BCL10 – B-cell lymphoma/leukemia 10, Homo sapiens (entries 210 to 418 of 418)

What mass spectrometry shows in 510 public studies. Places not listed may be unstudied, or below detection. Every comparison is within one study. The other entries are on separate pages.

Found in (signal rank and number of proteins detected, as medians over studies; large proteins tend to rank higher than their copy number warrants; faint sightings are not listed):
- EGI-1 cells; rank 3500 of 5800 (1 study)
- A375R cells; rank 3400 of 5600 (1 study)
- JJN-3 cells; rank 4200 of 8400 (1 study)
- induced pluripotent stem cells; rank 4100 of 7800 (8 studies, middle half 3800 to 4500)
- fibroblasts (Homo sapiens with human cytomegalovirus); rank 3700 of 6600 (1 study)
- colorectal cancer organoids; rank 3600 of 6200 (1 study)
- 293T cells (Homo sapiens with Severe acute respiratory syndrome coronavirus 2); rank 4000 of 7600 (1 study)
- liver sinusoidal endothelial cells; rank 3800 of 6800 (1 study)
- peripheral blood mononuclear cells; rank 3600 of 6100 (4 studies, 3400 to 4100)
- trophectoderm-like cells; rank 4300 of 8600 (1 study)
- HEK293 cells; rank 3900 of 7200 (23 studies, middle half 3400 to 4600)
- foreskin fibroblasts; rank 4000 of 7200 (1 study)
- KM12C cells; rank 3800 of 6800 (1 study)
- Jurkat cells; rank 4000 of 7500 (9 studies, middle half 3200 to 4300)
- NALM-6 cells; rank 4200 of 8100 (1 study)
- choroid plexus organoids; rank 3700 of 6300 (1 study)
- LS1034 cells; rank 4100 of 7900 (1 study)
- HMy2.C1R cells; rank 4100 of 7700 (1 study)
- tonsil; rank 3300 of 5000 (1 study)
- kidney tubular epithelial cells; rank 4500 of 9200 (1 study)
- WM239A cells; rank 4000 of 7200 (1 study)
- colon cancer cells; rank 3700 of 6100 (1 study)
- BJ-5ta cells; rank 3800 of 6400 (1 study)
- dermal fibroblasts; rank 3600 of 5700 (4 studies, 2400 to 4200)
- cancer cell lines; rank 3900 of 6900 (2 studies, 3000 to 4800)
- Merkel cell carcinoma xenograft tumor (Homo sapiens with Mus musculus); rank 4900 of 11000 (1 study)
- esophagus; rank 3600 of 5900 (2 studies, 3400 to 3800)
- lung; rank 4400 of 8800 (3 studies, 3200 to 5200)
- MRC-5 cells; rank 3600 of 5900 (1 study)
- jejunal mucosa; rank 3800 of 6400 (1 study)
- renal proximal tubular epithelial cells; rank 4100 of 7500 (1 study)
- 293T cells; rank 4100 of 7600 (1 study)
- HAP1 cells; rank 4100 of 7400 (6 studies, 3700 to 5000)
- renal proximal tubular epithelial cells (Homo sapiens with BK polyomavirus); rank 4100 of 7500 (1 study)
- aortic smooth muscle cells; rank 3500 of 5300 (1 study)
- T2 cells; rank 3300 of 4700 (1 study)
- KM12SM cells; rank 3900 of 6700 (1 study)
- MRC-5 cells (Homo sapiens with Simian adenovirus Y25 with Severe acute respiratory syndrome coronavirus 2); rank 3700 of 5900 (1 study)
- THP-1 macrophages; rank 3600 of 5500 (3 studies, 3200 to 4200)
- ovarian clear cell carcinoma cells; rank 3800 of 6100 (1 study)
- AGS cells; rank 3500 of 5300 (3 studies, 2900 to 4800)
- Caco-2 cells (Homo sapiens with Severe acute respiratory syndrome coronavirus 2); rank 3900 of 6300 (2 studies, 2900 to 4800)
- jejunal enterocytes; rank 3800 of 6200 (1 study)
- pancreatic tumor; rank 4400 of 8200 (2 studies, 4200 to 4600)
- naive T cells; rank 3600 of 5400 (1 study)
- SW1990 cells; rank 4100 of 7000 (1 study)
- pluripotent stem cells; rank 3700 of 5600 (1 study)
- Flp-In T-REx 293 cells; rank 4500 of 8300 (1 study)
- bronchial epithelial cells; rank 3700 of 5500 (1 study)
- MOLT-4 cells; rank 3900 of 6100 (1 study)
- NCI-H1568 cells; rank 4200 of 7200 (1 study)
- SH-SY5Y cells; rank 4800 of 9400 (5 studies, 3500 to 5800)
- granulosa cells; rank 3800 of 5700 (1 study)
- THP-1 cells; rank 3900 of 6100 (3 studies, 3700 to 4500)
- T47D cells; rank 4200 of 6900 (1 study)
- monocyte-derived macrophages; rank 3800 of 5800 (3 studies, 3300 to 3900)
- cultured breast cell line; rank 4200 of 6900 (1 study)
- HEL cells; rank 3700 of 5500 (1 study)
- H460 cells; rank 4100 of 6500 (1 study)
- Caco-2 cells; rank 4300 of 7100 (2 studies, 3900 to 4700)
- SD-1 cells; rank 3900 of 5700 (1 study)
- embryoid bodies; rank 4400 of 7200 (1 study)
- HPAC cells; rank 4100 of 6100 (1 study)
- pancreas; rank 4100 of 6200 (1 study)
- A-498 cells; rank 4500 of 7400 (1 study)
- RCC4 cells; rank 4200 of 6300 (1 study)
- SK-MEL-2 cells; rank 4700 of 8000 (1 study)
- Huh7 cells; rank 4700 of 7900 (6 studies, 3000 to 5900)
- iPSC-derived neural cells; rank 4800 of 8300 (1 study)
- THP-1 macrophages (Homo sapiens with Vaccinia virus); rank 4500 of 7200 (1 study)
- ovarian tumor; rank 4800 of 8100 (2 studies, 4500 to 5100)
- liver spheroids; rank 4100 of 5900 (1 study)
- retinal pigment epithelium; rank 4500 of 7100 (1 study)
- liver metastasis; rank 4500 of 7000 (1 study)
- 2-cell embryo; rank 4200 of 6100 (1 study)
- neural stem cells; rank 5000 of 8400 (2 studies, 3800 to 6200)
- K029A cells; rank 4300 of 6300 (1 study)
- Huh7 cells (Homo sapiens with Severe acute respiratory syndrome coronavirus 2); rank 4800 of 7600 (1 study)
- cerebral organoids; rank 4800 of 7500 (3 studies, 4200 to 5000)
- induced neurons; rank 4900 of 8000 (2 studies, 4100 to 5700)
- IMR-90 cells; rank 4800 of 7500 (1 study)
- BT-20 cells; rank 5000 of 8100 (1 study)
- SU.86.86 cells; rank 4900 of 7900 (1 study)
- MEG-01 cells; rank 4700 of 7300 (2 studies, 4500 to 5000)
- NCI-H2030 cells; rank 4400 of 6200 (1 study)
- metastatic pancreatic ductal adenocarcinoma tumor; rank 4600 of 7000 (1 study)
- A549-ACE2 cells (Homo sapiens with Severe acute respiratory syndrome coronavirus 2); rank 4400 of 6300 (1 study)
- synovial membrane; rank 4600 of 7000 (1 study)
- A2780 cells; rank 4900 of 7600 (2 studies, 4400 to 5400)
- SW1463 cells; rank 5200 of 8600 (1 study)
- TIG-3 cells; rank 4600 of 6700 (1 study)
- iPSC-derived midbrain progenitor cells; rank 4600 of 6700 (1 study)
- prostate cancer cells; rank 4800 of 7100 (3 studies, 1000 to 5000)
- KBM-7 cells; rank 5000 of 7500 (1 study)
- valve interstitial cells; rank 5100 of 7600 (1 study)
- HEK293 Flp-In cells; rank 5400 of 8400 (1 study)
- iPSC-derived cardiomyocytes; rank 6200 of 11000 (1 study)
- cultured cancer cells; rank 5400 of 8300 (1 study)
- mammary xenograft tumor (Homo sapiens with Mus musculus); rank 5500 of 8100 (1 study)
- COR-L24 cells; rank 5800 of 8500 (1 study)

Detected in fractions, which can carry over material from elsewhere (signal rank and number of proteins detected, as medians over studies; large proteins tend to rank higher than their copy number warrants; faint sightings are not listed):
- fibroblasts, cytosol (Homo sapiens with Murine respirovirus); rank 1600 of 5900 (1 study)

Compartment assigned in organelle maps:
- cytosol; U2OS cells, Flp-In 293 cells, HEK293 cells, SGBS adipocytes, SGBS preadipocytes, A549 cells

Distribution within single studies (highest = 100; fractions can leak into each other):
- haematopoietic and lymphoid cancer cell lines 100, urinary tract cancer cells 74, stomach cancer cell lines 61, large intestine cancer cell lines 60, down to biliary tract cancer cell lines 27
- BT-549 cells 100, HCC70 cells 52, SK-BR-3 cells 47, HCC1954 cells 45, down to HCC1569 cells 31
- HCC38 cells 100, MDA-MB-157 cells 51, SUM149PT cells 50, HCC1143 cells 44, down to T47D cells 30
- BT-549 cells 100, MDA-MB-468 cells 65, MDA-MB-231 cells 58, HCC1937 cells 50, down to MDA-MB-453 cells 30
- RKO cells 100, induced pluripotent stem cells 31, HT-29 cells 29
- SK-MEL-1 cells 100, RPMI-7951 cells 62, A375 cells 61, G-361 cells 56, down to SH-4 cells 40
- COG-LL-356h cells 100, CCRF-SB cells 88, RPMI-8402 cells 69, MHH-CALL-2 cells 68, down to MOLT-4 cells 38
- KYSE-270 cells 100, SU.86.86 cells 30, COR-L24 cells 24
- CAL-33 cells 100, HEK293T cells 50, SK-N-AS cells 44, Jurkat cells 42
- SNU-387 cells 100, HLE cells 65, HLF cells 47, PH5CH hepatocytes 38, down to Huh7 cells 15
- A431 cells 100, NCI-H1975 cells 81, BLM cells 70, SK-MEL-147 cells 65, down to Jurkat cells 16
- AsPC-1 cells 100, PANC-1 cells 74, MIA PaCa-2 cells 67, SW1990 cells 32, down to Panc 10.05 cells 20
- RKO cells 100, GAMG cells 47, U2OS cells 46, Jurkat cells 24, down to HepG2 cells 7
- SNU-387 cells 100, HLE cells 66, HLF cells 47, PH5CH cells 39, down to Huh7 cells 15

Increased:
- human A549 cells | influenza A virus infection (18 h) vs mock | 1.5x (n=3)
- human stem cell-derived lung alveolar type II epithelial cells | nsp15 H235A EndoU mutant vs wild-type SARS-CoV-2 (72 h) | 1.7x (n=3)
- human BT-549 breast cancer cells vs human MCF-10A breast epithelial cells | BT-549 triple-negative breast cancer cells vs non-tumorigenic MCF-10A cells | 1.9x (n=9)
- human Calu-3 cells | SARS-CoV-2 infection (24 h) vs mock | 1.5x (n=3)
- differentiated epithelial cells of human colon organoids grown in vitro vs stem cells of human colon organoids grown in vitro | differentiated cells vs stem cells | 1.7x (n=3)
- subcellular fractions of human fibroblast cells | Sendai virus infection vs uninfected | 1.4x (n=3)
- human HEK293 Flp-In T-REx cells with tetracycline-induced KRAS-APEX2 fusion | KRAS G13D vs wild-type KRAS expression | 1.6x (n=3)
- hepatic progenitor cells (day 9 of differentiation) derived from human embryonic stem cells | HNF4A DNA-binding domain deletion vs wild type, at day 9 | quantified only in Day 9 DBD mutant (n=4)
- human HFFF-TERT telomerase-immortalised foreskin fibroblasts | MVA infection with cytosine arabinoside (18 h) vs mock-infected | 1.6x (n=2)
- human HT-1080 cells | PSTK knockout vs wild type, both treated with BSO | 2.9x (n=5)
- human hTERT RPE-1 retinal pigment epithelial cells | ionizing radiation-induced senescence vs proliferating cells | 1.5x (n=4)
- human jejunal enteroids derived from adult stem cells | basal-out suspension culture vs Matrigel culture, both in differentiation medium for 6 days | 2.5x (n=4)
- human K029A melanoma cells | chronic BRAF-inhibitor resistant vs parental, both DMSO-treated | 1.5x (n=3)
- kidney organoids differentiated from human induced pluripotent stem cells | day 34 vs day 22 of differentiation | 1.7x (n=3)
- human LNCaP cells grown in charcoal-stripped serum medium | 10 nM R1881 vs ethanol vehicle | 2.4x (n=3)
- human MCF-7 breast cancer cells | FGF2 (24 h) vs control | 3.9x (n=3)
- human MCF-7 breast cancer cells | FGF4 (24 h) vs control | 3.4x (n=3)
- human NCI-H1944 lung adenocarcinoma cells | IFN-γ (48 h) vs no IFN-γ, both with negative control siRNA | 1.3x (n=3)
- human NCI-H1944 lung adenocarcinoma cells | IFN-γ (48 h) vs no IFN-γ, both with PTP4A1 siRNA | 1.4x (n=3)
- human NCI-H510 small cell lung cancer cells with doxycycline-inducible ONECUT2 | ONECUT2 induction with doxycycline vs uninduced | 2.6x (n=4)
- human OE33 oesophageal adenocarcinoma cells | radioresistant OE33R vs parental radiosensitive OE33P | 1.5x (n=4)
- human PC3 prostate cancer cells vs human RWPE-1 benign prostate epithelial cells | PC3 prostate cancer cells vs benign RWPE-1 cells, both in MEM | 1.5x (n=3)
- human induced pluripotent stem cell-derived retinal pigment epithelium monolayers | 48 h after enzymatic dissociation vs undissociated monolayer | 1.3x (n=3)
- human SKBR3 cells | 10-fold excess cysteine vs complete medium (24 h) | 2.2x (n=3)
- human SK-N-BE2 neuroblastoma cells | VZV infection (48 h) vs uninfected | 2.5x (n=12)
- human SW1222 colorectal cancer cells | hypoxia vs normoxia, both at pH 7.4 | 1.6x (n=3)
- human SW1222 colorectal cancer cells | hypoxia vs normoxia, both at pH 6.4 | 1.6x (n=3)
- PMA-differentiated human THP-1 macrophages | MVA infection with cytosine arabinoside (12 h) vs mock-infected (12 h) | 1.3x (n=2)
- human U1 promonocytic cells latently infected with HIV-1 | prostratin vs untreated | 1.4x (n=3)

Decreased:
- human 22Rv1 prostate cancer cells vs human RWPE-1 benign prostate epithelial cells | 22Rv1 prostate cancer cells vs benign RWPE-1 cells, both in MEM | 1.7x (n=3)
- normal human dermal fibroblasts cultured in vitro | conversion into adipocyte-like cells vs non-converted fibroblasts | 2.2x (n=6)
- human neural stem cells differentiated in culture for 14 days vs human neural stem cells in culture | 14 days of differentiation (PBS) vs undifferentiated | 1.7x (n=3)
- adipocytes differentiated in culture from stromal vascular fraction cells of human subcutaneous adipose tissue | rosiglitazone vs solvent control | 2.1x (n=7)
- microdissected parenchymal regions of pancreas from pancreatic ductal adenocarcinoma patients | neoplastic parenchyma vs histologically healthy acinar parenchyma | 2.3x (n=9)
- human HEK293T cells | HBO1 overexpression vs empty vector | quantified only in vector control (n=3)
- human HFFF-TERT fibroblasts | MG132 (from 2 h after infection) vs no MG132, in vaccinia virus infection at 12 h | 1.3x (n=3)
- human HMC3 microglial cells | Torin2 (24 h) vs DMSO | 1.8x (n=3)
- human hiPSC-derived Ngn2-induced neurons vs human hiPSCs | Ngn2-induced neurons (18 days) vs hiPSCs | 2.1x (n=2)
- human induced pluripotent stem cells 201B7 vs human dermal fibroblasts HDF1388 in culture | iPSC 201B7 vs parental dermal fibroblasts | 1.7x (n=3)
- human KOLF2.1J iPSCs differentiated into neurons in culture | day 3 of neuronal differentiation vs undifferentiated iPSCs | 2.1x (n=5)
- human KOLF2.1J iPSCs differentiated into neurons in culture | day 7 of neuronal differentiation vs undifferentiated iPSCs | 3x (n=5)
- human KOLF2.1J iPSCs differentiated into neurons in culture | day 10 of neuronal differentiation vs undifferentiated iPSCs | 2.3x (n=5)
- human NGN3-inducible iPSC-derived neurons (NGN3m line) differentiated in culture | day 5 vs day 0 of doxycycline-induced NGN3 differentiation | quantified only in Day 0 (n=3)
- human NGN3-inducible iPSC-derived neurons (NGN3m line) differentiated in culture | day 5 vs day 3 of doxycycline-induced NGN3 differentiation | quantified only in Day 3 (n=3)
- human Ff-I01 iPSCs differentiated into hepatocyte-like cells in 2D culture | day 11 of differentiation vs day 0 iPSCs | 1.4x (n=3)
- human Ff-I01 iPSCs differentiated into hepatocyte-like cells in 2D culture | day 13 of differentiation vs day 0 iPSCs | 1.6x (n=3)
- human Ff-I01 iPSCs differentiated into hepatocyte-like cells in 2D culture | day 17 of differentiation vs day 0 iPSCs | 4.4x (n=2)
- human Ff-I01 iPSCs differentiated into hepatocyte-like cells in 2D culture | day 21 of differentiation vs day 0 iPSCs | 2.1x (n=3)
- human K562 chronic myeloid leukemia cells and their imatinib-resistant derivative ImR | imatinib-resistant ImR vs parental K562, both drug-free | 1.5x (n=4)
- immortalized human KM155C25 skeletal muscle satellite cells | differentiation day 2 (48 h) vs proliferating myoblasts (day -1) | 1.5x (n=3)
- immortalized human KM155C25 skeletal muscle satellite cells | differentiation day 3 (72 h) vs proliferating myoblasts (day -1) | 1.8x (n=3)
- immortalized human KM155C25 skeletal muscle satellite cells | differentiation day 4 (96 h) vs proliferating myoblasts (day -1) | 1.9x (n=3)
- human LNCaP prostate cancer cells vs human RWPE-1 benign prostate epithelial cells | LNCaP prostate cancer cells vs benign RWPE-1 cells, both in MEM | 1.5x (n=3)
- human MCF-7 breast cancer cells FACS-sorted from 3D spheroids | co-culture with neural progenitor cells vs spheroids alone | 2.5x (n=4)
- human MDA-MB-231 breast cancer cells | NEDD4 siRNA knockdown vs control siRNA | 1.4x (n=3)
- human NB1 neuroblastoma cells | ALKAL2 with lorlatinib vs ALKAL2 alone, 24 h | 1.9x (n=2)
- human high-grade serous ovarian cancer cells | MEK inhibitor (72 h) vs DMSO | 3x (n=3)
- human PaTu-8902 pancreatic cancer cells | 5 uM brequinar (24 h) vs DMSO | 1.8x (n=3)
- human PaTu-8902 pancreatic cancer cells | 500 nM brequinar (7 days) vs DMSO | 1.9x (n=3)
- human PaTu-8902 pancreatic cancer cells | 5 uM brequinar (7 days) vs DMSO | 1.6x (n=3)
- human ReNcell neural stem cells differentiated into neurons | day 3 vs day 0 of neuronal induction, 2D culture | 1.3x (n=2)
- human ReNcell neural stem cells differentiated into neurons | day 8 vs day 0 of neuronal induction, 2D culture | 1.7x (n=2)
- human ReNcell neural stem cells differentiated into neurons | day 18 vs day 0 of neuronal induction, 2D culture | 2x (n=2)
- human RWPE-1 benign prostate epithelial cells | KSFM vs MEM culture medium in RWPE-1 cells | 1.9x (n=3)
- in vitro stimulated primary human T cells | chronic vs acute stimulation at day 6 | 8.2x (n=3)
- in vitro stimulated primary human T cells | chronic vs acute stimulation at day 8 | 4.5x (n=3)
- human U-2 OS osteosarcoma cells | CPSF6 knockdown vs non-silencing control, both at 39 °C | 1.5x (n=4)
- human UM-Chor1 chordoma cells expressing Cas9 | TBXT-inhibiting DARPin D4 vs control DARPin E3_5, both with non-targeting sgRNA | 1.6x (n=3)

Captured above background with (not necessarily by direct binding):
- streptavidin pull-downs of biotinylated proteins from human HEK293T cells | APEX2-HspB2 with equimolar HspB3 vs APEX2-NLS control | 2.4x (n=2)
- Af1521 macrodomain pull-downs from human HEK293T cells expressing YFP-PARP14 vs empty control-bead pull-downs from human HEK293T cells expressing YFP-PARP14 | Af1521 beads vs empty beads, with wild-type PARP14 expressed | quantified only in WT Af1521 (n=5, technical repeats)
- streptavidin pull-downs of biotin-labelled proteins from MALT1-knockout Jurkat cells reconstituted with UltraID constructs | UltraID-MALT1 wild type vs UltraID-P2A-MALT1 control | 28x (n=3)
- streptavidin pull-downs of biotin-labelled proteins from MALT1-knockout Jurkat cells reconstituted with UltraID constructs | UltraID-MALT1 C464A vs UltraID-P2A-MALT1 control | 48x (n=3)
- streptavidin pull-downs of biotin-labelled proteins from MALT1-knockout Jurkat cells reconstituted with UltraID constructs | UltraID-MALT1 R518A vs UltraID-P2A-MALT1 control | 22x (n=3)

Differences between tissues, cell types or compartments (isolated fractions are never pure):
- Homo sapiens CD4+ T cells | nucleus vs cytosol, resting cells | 6x lower (n=3)
- Homo sapiens CD4+ T cells | membrane/organelle fraction vs cytosol, resting cells | 3.2x lower (n=3)
- Homo sapiens | immortalized HCMEC/D3 cells vs primary HBMVEC | 1.8x lower (n=3)
- Homo sapiens | hSYN1::dTomato+ neurons vs SOX2::EGFP+ progenitors at day 40 | 1.3x lower (n=3)
- Homo sapiens | RKO cells vs iPSCs | 3.2x higher (n=3)

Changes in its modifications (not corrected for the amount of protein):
- S134 phosphorylation (O95999): human T24 bladder cancer cells | hypoxia and glucose deprivation vs normoxia and glucose-replete | 2.9x higher (n=3)
- S136 phosphorylation (O95999): human T24 bladder cancer cells | hypoxia and glucose deprivation vs normoxia and glucose-replete | 3.4x higher (n=3)
- S138 phosphorylation (O95999): human A549 cells | HBSS starvation (1 h) vs fed DMEM | 2.3x higher (n=6)
- S138 phosphorylation (O95999): human A549-ACE2 cells | SARS-CoV-2 infection (24 h) vs mock | 4x higher (n=3)
- S138 phosphorylation (O95999): human BL-2 Burkitt lymphoma cells | 30 min anti-IgM stimulation vs unstimulated, both with DMSO solvent | 1.8x higher (n=2)
- S138 phosphorylation (O95999): human HCT116 cells | Salmonella infection (30 min) vs uninfected | 3x higher (n=3)
- S138 phosphorylation (O95999): human HCT116 cells | Salmonella infection (2 h) vs uninfected | 2.2x higher (n=3)
- S138 phosphorylation (O95999): human foreskin fibroblast HFF-1 cells | monkeypox virus infection (24 h) vs mock | 1.6x higher (n=5)
- S138 phosphorylation (O95999): human Jurkat T cells | activation for 18 h vs unstimulated | 2.2x lower (n=3)
- S138 phosphorylation (O95999): human MCF7 breast cancer cells | tamoxifen-resistant (TAMR) vs parental, both serum-starved and unstimulated | 3.1x higher (n=3)
- S138 phosphorylation (O95999): human retinal pigment epithelial cells | USP7 inhibitor (4 h) vs untreated | 1.7x lower (n=2)
- S138 phosphorylation (O95999): human retinal pigment epithelial cells | okadaic acid vs untreated | 1.4x lower (n=3)
- S138 phosphorylation (O95999): differentiated human SGBS adipocytes at day 12 vs human SGBS preadipocytes | differentiated adipocytes (solvent) vs preadipocytes | 34x lower (n=4)
- S138 phosphorylation (O95999): human SW-480 colorectal adenocarcinoma cells | LB-100 (4 µM, 12 h) vs untreated | 2.6x higher (n=4)
- S141 phosphorylation (O95999): washed blood platelets from healthy adult volunteers | CRP-XL (10 µg/ml, 5 min) vs resting | 1.7x higher (n=5)